== nhaP2, K(+)/H(+) antiporter NhaP2, Pseudomonas aeruginosa [Q9HUE8] ==

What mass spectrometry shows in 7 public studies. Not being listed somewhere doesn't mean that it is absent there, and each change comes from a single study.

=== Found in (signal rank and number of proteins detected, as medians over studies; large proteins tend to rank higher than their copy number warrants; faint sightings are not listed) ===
* cultured cells (Pseudomonas aeruginosa with Pseudomonas phage WCHPA-P1)	no. 1200 of 3400 (1 study)
* cultured cells	no. 2300 of 4000 (4 studies, 1700 to 2500)

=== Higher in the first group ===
* Pseudomonas aeruginosa clinical isolate LESB58 grown in cation-adjusted Mueller-Hinton broth | carbenicillin (4 h) vs untreated 4 h control | 2.3× (n=4)
* Pseudomonas aeruginosa PA14 liquid cultures | 3 h vs 1 h of growth | 1.5× (n=4)